**Cnot3 CCR4-NOT transcription complex, subunit 3, Rattus norvegicus**

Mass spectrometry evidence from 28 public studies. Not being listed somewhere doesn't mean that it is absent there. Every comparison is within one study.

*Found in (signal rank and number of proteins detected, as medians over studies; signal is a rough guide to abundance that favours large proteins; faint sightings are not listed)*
* NR8383 cells; rank 430 of 6000 (1 study)
* submandibular gland; rank 980 of 4700 (1 study)
* R28 cells; rank 1400 of 4200 (1 study)
* INS-1E cells; rank 1800 of 6300 (2 studies, 1400 to 2200)
* heart primordium; rank 2000 of 7200 (1 study)
* INS-1 cells; rank 1800 of 5000 (1 study)
* Sertoli cells; rank 1800 of 4400 (1 study)
* oligodendrocyte precursor cells; rank 1600 of 3400 (1 study)
* frontal cortex; rank 2400 of 6700 (1 study)
* neurointermediate lobe of pituitary; rank 2800 of 7400 (2 studies, 1900 to 3800)
* bone marrow mesenchymal stromal cells; rank 2900 of 7300 (1 study)
* cardiomyocytes; rank 2600 of 5500 (1 study)
* primitive heart tube; rank 3000 of 7100 (1 study)
* spermatocytes; rank 2500 of 4300 (1 study)
* lung; rank 3300 of 7600 (2 studies, 3200 to 3500)
* thymus; rank 2400 of 3800 (1 study)
* hippocampus; rank 3600 of 8500 (2 studies, 3000 to 4300)
* heart; rank 3300 of 6500 (2 studies)
* testis; rank 3200 of 5600 (1 study)
* glomerulus; rank 3500 of 6200 (1 study)
* cultured neuronal cells; rank 3700 of 6300 (1 study)
* kidney tubules; rank 3600 of 5900 (1 study)
* cortical neurons; rank 3200 of 4700 (1 study)
* brain; rank 3700 of 6100 (2 studies, 2200 to 5300)
* cerebellum molecular layer; rank 3500 of 5100 (1 study)
* kidney; rank 4500 of 7300 (3 studies, 3500 to 4600)

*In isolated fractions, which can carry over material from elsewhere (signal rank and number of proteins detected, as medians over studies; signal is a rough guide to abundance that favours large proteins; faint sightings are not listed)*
* INS-1E cells, membranes; rank 1400 of 9300 (1 study)
* INS-1E cells, nucleus; rank 2100 of 9300 (1 study)

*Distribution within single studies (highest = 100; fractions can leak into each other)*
* fractions of INS-1E cells: membranes 100, nucleus 64, whole 56, cytoplasm 29

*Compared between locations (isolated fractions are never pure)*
* cytoplasm vs total lysate — Rattus norvegicus INS-1E cells — 2.4x lower (n=3)

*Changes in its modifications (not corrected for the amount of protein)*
* T529 phosphorylation (D3ZUV9): cyclosporine A (3 days) vs saline vehicle — kidney of Wistar rats — 1.5x higher (n=4)